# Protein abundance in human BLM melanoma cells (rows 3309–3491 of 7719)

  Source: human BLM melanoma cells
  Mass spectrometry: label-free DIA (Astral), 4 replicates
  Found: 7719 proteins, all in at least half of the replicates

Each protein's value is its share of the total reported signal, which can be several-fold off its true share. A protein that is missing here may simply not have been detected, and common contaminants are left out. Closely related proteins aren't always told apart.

| rank | gene name | protein id | protein | abundance (ppm) | found in |
| --- | --- | --- | --- | --- | --- |
| 3309 | NFIC | P08651 | Nuclear factor 1 C-type | 28 | 4/4 |
| 3310 | TENT4B | Q8NDF8 | Terminal nucleotidyltransferase 4B | 27 | 4/4 |
| 3311 | SUCLG2 | Q96I99 | Succinate--CoA ligase [GDP-forming] subunit beta, mitochondrial | 27 | 4/4 |
| 3312 | NUDT16L1 | Q9BRJ7 | Tudor-interacting repair regulator protein | 27 | 4/4 |
| 3313 | ABR | Q12979 | Active breakpoint cluster region-related protein | 27 | 4/4 |
| 3314 | MOCOS | Q96EN8 | Molybdenum cofactor sulfurase | 27 | 4/4 |
| 3315 | PRKAA1 | Q13131 | 5'-AMP-activated protein kinase catalytic subunit alpha-1 | 27 | 4/4 |
| 3316 | PTPN14 | Q15678 | Tyrosine-protein phosphatase non-receptor type 14 | 27 | 4/4 |
| 3317 | TRIQK | Q629K1 | Triple QxxK/R motif-containing protein | 27 | 4/4 |
| 3318 | SPC24 | Q8NBT2 | Kinetochore protein Spc24 | 27 | 4/4 |
| 3319 | TRAF6 | Q9Y4K3 | TNF receptor-associated factor 6 | 27 | 4/4 |
| 3320 | RMDN3 | Q96TC7 | Regulator of microtubule dynamics protein 3 | 27 | 4/4 |
| 3321 | ATPAF1 | Q5TC12 | ATP synthase mitochondrial F1 complex assembly factor 1 | 27 | 4/4 |
| 3322 | CDCA5 | Q96FF9 | Sororin | 27 | 4/4 |
| 3323 | IRF2BP2 | Q7Z5L9 | Interferon regulatory factor 2-binding protein 2 | 27 | 4/4 |
| 3324 | PDIA5 | Q14554 | Protein disulfide-isomerase A5 | 27 | 4/4 |
| 3325 | GINS1 | Q14691 | DNA replication complex GINS protein PSF1 | 27 | 4/4 |
| 3326 | CMTR1 | Q8N1G2 | Cap-specific mRNA (nucleoside-2'-O-)-methyltransferase 1 | 27 | 4/4 |
| 3327 | GATB | O75879 | Glutamyl-tRNA(Gln) amidotransferase subunit B, mitochondrial | 27 | 4/4 |
| 3328 | SCAF8 | Q9UPN6 | SR-related and CTD-associated factor 8 | 27 | 4/4 |
| 3329 | UTP23 | Q9BRU9 | rRNA-processing protein UTP23 homolog | 27 | 4/4 |
| 3330 | BCS1L | Q9Y276 | Mitochondrial chaperone BCS1 | 27 | 4/4 |
| 3331 | AP2B1 | P63010 | AP-2 complex subunit beta | 27 | 4/4 |
| 3332 | CTNNAL1 | Q9UBT7 | Alpha-catulin | 27 | 4/4 |
| 3333 | PRIM2 | P49643 | DNA primase large subunit | 27 | 4/4 |
| 3334 | MCAM | P43121 | Cell surface glycoprotein MUC18 | 27 | 4/4 |
| 3335 | COG5 | Q9UP83 | Conserved oligomeric Golgi complex subunit 5 | 27 | 4/4 |
| 3336 | SLC25A32 | Q9H2D1 | Solute carrier family 25 member 32 | 27 | 4/4 |
| 3337 | AAGAB | Q6PD74 | Alpha- and gamma-adaptin-binding protein p34 | 27 | 4/4 |
| 3338 | LIG3 | P49916 | DNA ligase 3 | 27 | 4/4 |
| 3339 | AAMDC | Q9H7C9 | Mth938 domain-containing protein | 27 | 4/4 |
| 3340 | ELP6 | Q0PNE2 | Elongator complex protein 6 | 27 | 4/4 |
| 3341 | HOMER3 | Q9NSC5 | Homer protein homolog 3 | 27 | 4/4 |
| 3342 | RPS19BP1 | Q86WX3 | Active regulator of SIRT1 | 27 | 4/4 |
| 3343 | CDC27 | P30260 | Cell division cycle protein 27 homolog | 27 | 4/4 |
| 3344 | WIZ | O95785 | Protein Wiz | 27 | 4/4 |
| 3345 | FNBP4 | Q8N3X1 | Formin-binding protein 4 | 27 | 4/4 |
| 3346 | ATP2C1 | P98194 | Calcium-transporting ATPase type 2C member 1 | 27 | 4/4 |
| 3347 | TMEM38B | Q9NVV0 | Trimeric intracellular cation channel type B | 27 | 4/4 |
| 3348 | UIMC1 | Q96RL1 | BRCA1-A complex subunit RAP80 | 27 | 4/4 |
| 3349 | FAM111A | Q96PZ2 | Serine protease FAM111A | 27 | 4/4 |
| 3350 | MXRA7 | P84157 | Matrix-remodeling-associated protein 7 | 27 | 4/4 |
| 3351 | KDM3B | Q7LBC6 | Lysine-specific demethylase 3B | 27 | 4/4 |
| 3352 | MAZ | P56270 | Myc-associated zinc finger protein | 27 | 4/4 |
| 3353 | N4BP1 | O75113 | NEDD4-binding protein 1 | 27 | 4/4 |
| 3354 | MED15 | Q96RN5 | Mediator of RNA polymerase II transcription subunit 15 | 27 | 4/4 |
| 3355 | KEAP1 | Q14145 | Kelch-like ECH-associated protein 1 | 27 | 4/4 |
| 3356 | EEFSEC | P57772 | Selenocysteine-specific elongation factor | 27 | 4/4 |
| 3357 | HEATR3 | Q7Z4Q2 | HEAT repeat-containing protein 3 | 27 | 4/4 |
| 3358 | TTN | Q8WZ42 | Titin | 27 | 3/4 |
| 3359 | FHOD1 | Q9Y613 | FH1/FH2 domain-containing protein 1 | 27 | 4/4 |
| 3360 | SPATC1L | Q9H0A9 | Speriolin-like protein | 27 | 2/4 |
| 3361 | CNOT2 | Q9NZN8 | CCR4-NOT transcription complex subunit 2 | 27 | 4/4 |
| 3362 | XRN1 | Q8IZH2 | 5'-3' exoribonuclease 1 | 27 | 4/4 |
| 3363 | PLEKHA5 | Q9HAU0 | Pleckstrin homology domain-containing family A member 5 | 27 | 4/4 |
| 3364 | TDP2 | O95551 | Tyrosyl-DNA phosphodiesterase 2 | 27 | 4/4 |
| 3365 | TIPIN | Q9BVW5 | TIMELESS-interacting protein | 27 | 4/4 |
| 3366 | QTRT1 | Q9BXR0 | Queuine tRNA-ribosyltransferase catalytic subunit 1 | 27 | 4/4 |
| 3367 | RAB9A | P51151 | Ras-related protein Rab-9A | 27 | 4/4 |
| 3368 | BMI1 | P35226 | Polycomb complex protein BMI-1 | 27 | 4/4 |
| 3369 | GATAD2A | Q86YP4 | Transcriptional repressor p66-alpha | 27 | 4/4 |
| 3370 | MGAT1 | P26572 | Alpha-1,3-mannosyl-glycoprotein 2-beta-N-acetylglucosaminyltransferase | 27 | 4/4 |
| 3371 | LIMD1 | Q9UGP4 | LIM domain-containing protein 1 | 27 | 4/4 |
| 3372 | WDR26 | Q9H7D7 | WD repeat-containing protein 26 | 27 | 4/4 |
| 3373 | TONSL | Q96HA7 | Tonsoku-like protein | 27 | 4/4 |
| 3374 | LRP1 | Q07954 | Prolow-density lipoprotein receptor-related protein 1 | 27 | 4/4 |
| 3375 | YRDC | Q86U90 | Threonylcarbamoyl-AMP synthase | 26 | 4/4 |
| 3376 | ZNF330 | Q9Y3S2 | Zinc finger protein 330 | 26 | 4/4 |
| 3377 | HDAC3 | O15379 | Histone deacetylase 3 | 26 | 4/4 |
| 3378 | ATP2B1 | P20020 | Plasma membrane calcium-transporting ATPase 1 | 26 | 4/4 |
| 3379 | SCPEP1 | Q9HB40 | Retinoid-inducible serine carboxypeptidase | 26 | 4/4 |
| 3380 | EXOC3 | O60645 | Exocyst complex component 3 | 26 | 4/4 |
| 3381 | CCDC9 | Q9Y3X0 | Coiled-coil domain-containing protein 9 | 26 | 4/4 |
| 3382 | SLC30A9 | Q6PML9 | Proton-coupled zinc antiporter SLC30A9, mitochondrial | 26 | 4/4 |
| 3383 | ARL2BP | Q9Y2Y0 | ADP-ribosylation factor-like protein 2-binding protein | 26 | 4/4 |
| 3384 | CTDP1 | Q9Y5B0 | RNA polymerase II subunit A C-terminal domain phosphatase | 26 | 4/4 |
| 3385 | GOLGA7 | Q7Z5G4 | Golgin subfamily A member 7 | 26 | 4/4 |
| 3386 | SLC43A3 | Q8NBI5 | Equilibrative nucleobase transporter 1 | 26 | 4/4 |
| 3387 | RFTN1 | Q14699 | Raftlin | 26 | 4/4 |
| 3388 | WTAP | Q15007 | Pre-mRNA-splicing regulator WTAP | 26 | 4/4 |
| 3389 | INTS13 | Q9NVM9 | Integrator complex subunit 13 | 26 | 4/4 |
| 3390 | COMMD3 | Q9UBI1 | COMM domain-containing protein 3 | 26 | 4/4 |
| 3391 | CCDC22 | O60826 | Coiled-coil domain-containing protein 22 | 26 | 4/4 |
| 3392 | EFL1 | Q7Z2Z2 | Elongation factor-like GTPase 1 | 26 | 4/4 |
| 3393 | NAA30 | Q147X3 | N-alpha-acetyltransferase 30 | 26 | 4/4 |
| 3394 | FBXO3 | Q9UK99 | F-box only protein 3 | 26 | 4/4 |
| 3395 | MSMO1 | Q15800 | Methylsterol monooxygenase 1 | 26 | 4/4 |
| 3396 | VWA8 | A3KMH1 | von Willebrand factor A domain-containing protein 8 | 26 | 4/4 |
| 3397 | EDC3 | Q96F86 | Enhancer of mRNA-decapping protein 3 | 26 | 4/4 |
| 3398 | MAPK14 | Q16539 | Mitogen-activated protein kinase 14 | 26 | 4/4 |
| 3399 | ZNF579 | Q8NAF0 | Zinc finger protein 579 | 26 | 4/4 |
| 3400 | RFK | Q969G6 | Riboflavin kinase | 26 | 4/4 |
| 3401 | GPAA1 | O43292 | GPI-anchor transamidase component GPAA1 | 26 | 4/4 |
| 3402 | METTL2B | Q6P1Q9 | tRNA N(3)-cytidine methyltransferase METTL2B | 26 | 4/4 |
| 3403 | ATAD1 | Q8NBU5 | Outer mitochondrial transmembrane helix translocase | 26 | 4/4 |
| 3404 | SNX27 | Q96L92 | Sorting nexin-27 | 26 | 4/4 |
| 3405 | PPWD1 | Q96BP3 | Peptidylprolyl isomerase domain and WD repeat-containing protein 1 | 26 | 4/4 |
| 3406 | UCKL1 | Q9NWZ5 | Uridine-cytidine kinase-like 1 | 26 | 4/4 |
| 3407 | C2CD5 | Q86YS7 | C2 domain-containing protein 5 | 26 | 4/4 |
| 3408 | TBC1D9B | Q66K14 | TBC1 domain family member 9B | 26 | 4/4 |
| 3409 | GTF2H3 | Q13889 | General transcription factor IIH subunit 3 | 26 | 4/4 |
| 3410 | NPM3 | O75607 | Nucleoplasmin-3 | 26 | 4/4 |
| 3411 | NEPRO | Q6NW34 | Nucleolus and neural progenitor protein | 26 | 4/4 |
| 3412 | CTCF | P49711 | Transcriptional repressor CTCF | 26 | 4/4 |
| 3413 | OSTF1 | Q92882 | Osteoclast-stimulating factor 1 | 26 | 4/4 |
| 3414 | SPART | Q8N0X7 | Spartin | 26 | 4/4 |
| 3415 | KAT7 | O95251 | Histone acetyltransferase KAT7 | 26 | 4/4 |
| 3416 | PAPSS2 | O95340 | Bifunctional 3'-phosphoadenosine 5'-phosphosulfate synthase 2 | 26 | 4/4 |
| 3417 | LRBA | P50851 | Lipopolysaccharide-responsive and beige-like anchor protein | 26 | 4/4 |
| 3418 | SCAMP1 | O15126 | Secretory carrier-associated membrane protein 1 | 26 | 4/4 |
| 3419 | LRRC8C | Q8TDW0 | Volume-regulated anion channel subunit LRRC8C | 26 | 4/4 |
| 3420 | RNF25 | Q96BH1 | E3 ubiquitin-protein ligase RNF25 | 26 | 4/4 |
| 3421 | KIAA2013 | Q8IYS2 | Uncharacterized protein KIAA2013 | 26 | 4/4 |
| 3422 | DPAGT1 | Q9H3H5 | UDP-N-acetylglucosamine--dolichyl-phosphate N-acetylglucosaminephosphotransferase | 26 | 3/4 |
| 3423 | FIS1 | Q9Y3D6 | Mitochondrial fission 1 protein | 26 | 4/4 |
| 3424 | WASHC3 | Q9Y3C0 | WASH complex subunit 3 | 26 | 4/4 |
| 3425 | INPPL1 | O15357 | Phosphatidylinositol 3,4,5-trisphosphate 5-phosphatase 2 | 26 | 4/4 |
| 3426 | NOM1 | Q5C9Z4 | Nucleolar MIF4G domain-containing protein 1 | 26 | 4/4 |
| 3427 | FN3KRP | Q9HA64 | Ketosamine-3-kinase | 26 | 4/4 |
| 3428 | PIK3C3 | Q8NEB9 | Phosphatidylinositol 3-kinase catalytic subunit type 3 | 26 | 4/4 |
| 3429 | FAM107B | Q9H098 | Protein FAM107B | 26 | 4/4 |
| 3430 | NCOR2 | Q9Y618 | Nuclear receptor corepressor 2 | 26 | 4/4 |
| 3431 | RIOK2 | Q9BVS4 | Serine/threonine-protein kinase RIO2 | 26 | 4/4 |
| 3432 | DMAP1 | Q9NPF5 | DNA methyltransferase 1-associated protein 1 | 26 | 4/4 |
| 3433 | MPRIP | Q6WCQ1 | Myosin phosphatase Rho-interacting protein | 26 | 4/4 |
| 3434 | NT5C | Q8TCD5 | 5'(3')-deoxyribonucleotidase, cytosolic type | 26 | 4/4 |
| 3435 | CUSTOS | Q96C57 | Protein CUSTOS | 26 | 4/4 |
| 3436 | EPS15 | P42566 | Epidermal growth factor receptor substrate 15 | 26 | 4/4 |
| 3437 | APBB1IP | Q7Z5R6 | Amyloid beta A4 precursor protein-binding family B member 1-interacting protein | 26 | 4/4 |
| 3438 | GIT2 | Q14161 | ARF GTPase-activating protein GIT2 | 26 | 4/4 |
| 3439 | RHOT2 | Q8IXI1 | Mitochondrial Rho GTPase 2 | 26 | 4/4 |
| 3440 | SLC7A11 | Q9UPY5 | Cystine/glutamate transporter | 26 | 4/4 |
| 3441 | AMFR | Q9UKV5 | E3 ubiquitin-protein ligase AMFR | 26 | 4/4 |
| 3442 | TRIM5 | Q9C035 | Tripartite motif-containing protein 5 | 26 | 4/4 |
| 3443 | SRSF11 | Q05519 | Serine/arginine-rich splicing factor 11 | 26 | 4/4 |
| 3444 | MTG1 | Q9BT17 | Mitochondrial ribosome-associated GTPase 1 | 26 | 4/4 |
| 3445 | SCAF1 | Q9H7N4 | Splicing factor, arginine/serine-rich 19 | 26 | 4/4 |
| 3446 | POGK | Q9P215 | Pogo transposable element with KRAB domain | 26 | 4/4 |
| 3447 | USP33 | Q8TEY7 | Ubiquitin carboxyl-terminal hydrolase 33 | 26 | 4/4 |
| 3448 | SUGP1 | Q8IWZ8 | SURP and G-patch domain-containing protein 1 | 26 | 4/4 |
| 3449 | NANP | Q8TBE9 | N-acylneuraminate-9-phosphatase | 26 | 4/4 |
| 3450 | KHDC4 | Q7Z7F0 | KH homology domain-containing protein 4 | 26 | 4/4 |
| 3451 | NSUN2 | Q08J23 | RNA cytosine C(5)-methyltransferase NSUN2 | 25 | 4/4 |
| 3452 | HMGA2 | P52926 | High mobility group protein HMGI-C | 25 | 4/4 |
| 3453 | SNIP1 | Q8TAD8 | Smad nuclear-interacting protein 1 | 25 | 4/4 |
| 3454 | RAB27A | P51159 | Ras-related protein Rab-27A | 25 | 4/4 |
| 3455 | CLASP2 | O75122 | CLIP-associating protein 2 | 25 | 4/4 |
| 3456 | ARMT1 | Q9H993 | Damage-control phosphatase ARMT1 | 25 | 4/4 |
| 3457 | RPS27A | P62979 | Ubiquitin-ribosomal protein eS31 fusion protein | 25 | 4/4 |
| 3458 | C18orf21 | Q32NC0 | UPF0711 protein C18orf21 | 25 | 4/4 |
| 3459 | OGFOD2 | Q6N063 | 2-oxoglutarate and iron-dependent oxygenase domain-containing protein 2 | 25 | 4/4 |
| 3460 | MCRIP1 | C9JLW8 | Mapk-regulated corepressor-interacting protein 1 | 25 | 4/4 |
| 3461 | WASH4P/WASHC1/WASH6P/… | A8MWX3 | Putative WAS protein family homolog 4 | 25 | 4/4 |
| 3462 | KAT2A | Q92830 | Histone acetyltransferase KAT2A | 25 | 4/4 |
| 3463 | LAMTOR1 | Q6IAA8 | Ragulator complex protein LAMTOR1 | 25 | 4/4 |
| 3464 | RNASEH2A | O75792 | Ribonuclease H2 subunit A | 25 | 4/4 |
| 3465 | COX15 | Q7KZN9 | Heme A synthase COX15 | 25 | 4/4 |
| 3466 | P3H3 | Q8IVL6 | Prolyl 3-hydroxylase 3 | 25 | 4/4 |
| 3467 | NEK7 | Q8TDX7 | Serine/threonine-protein kinase Nek7 | 25 | 4/4 |
| 3468 | OR1L8 | Q8NGR8 | Olfactory receptor 1L8 | 25 | 2/4 |
| 3469 | HSP90AA4P | Q58FG1 | Putative heat shock protein HSP 90-alpha A4 | 25 | 4/4 |
| 3470 | PIP5K1A/PIPSL | Q99755 | Phosphatidylinositol 4-phosphate 5-kinase type-1 alpha | 25 | 4/4 |
| 3471 | SRFBP1 | Q8NEF9 | Serum response factor-binding protein 1 | 25 | 4/4 |
| 3472 | SUGP2 | Q8IX01 | SURP and G-patch domain-containing protein 2 | 25 | 4/4 |
| 3473 | RAP2B | P61225 | Ras-related protein Rap-2b | 25 | 4/4 |
| 3474 | EHBP1L1 | Q8N3D4 | EH domain-binding protein 1-like protein 1 | 25 | 4/4 |
| 3475 | DOLPP1 | Q86YN1 | Dolichyldiphosphatase 1 | 25 | 4/4 |
| 3476 | RBM7 | Q9Y580 | RNA-binding protein 7 | 25 | 4/4 |
| 3477 | RBMX2 | Q9Y388 | RNA-binding motif protein, X-linked 2 | 25 | 4/4 |
| 3478 | GTPBP1 | O00178 | GTP-binding protein 1 | 25 | 4/4 |
| 3479 | ATG4B | Q9Y4P1 | Cysteine protease ATG4B | 25 | 4/4 |
| 3480 | CD58 | P19256 | Lymphocyte function-associated antigen 3 | 25 | 4/4 |
| 3481 | AGRN | O00468 | Agrin | 25 | 4/4 |
| 3482 | MT-CYB | P00156 | Cytochrome b | 25 | 4/4 |
| 3483 | FIBP | O43427 | Acidic fibroblast growth factor intracellular-binding protein | 25 | 4/4 |
| 3484 | LAMTOR2 | Q9Y2Q5 | Ragulator complex protein LAMTOR2 | 25 | 4/4 |
| 3485 | ADAM9 | Q13443 | Disintegrin and metalloproteinase domain-containing protein 9 | 25 | 4/4 |
| 3486 | FOSL2 | P15408 | Fos-related antigen 2 | 25 | 4/4 |
| 3487 | MB21D2 | Q8IYB1 | Nucleotidyltransferase MB21D2 | 25 | 4/4 |
| 3488 | STAM2 | O75886 | Signal transducing adapter molecule 2 | 25 | 4/4 |
| 3489 | GALM | Q96C23 | Galactose mutarotase | 25 | 4/4 |
| 3490 | CCNT1 | O60563 | Cyclin-T1 | 25 | 4/4 |
| 3491 | RBPJ | Q06330 | Recombining binding protein suppressor of hairless | 25 | 4/4 |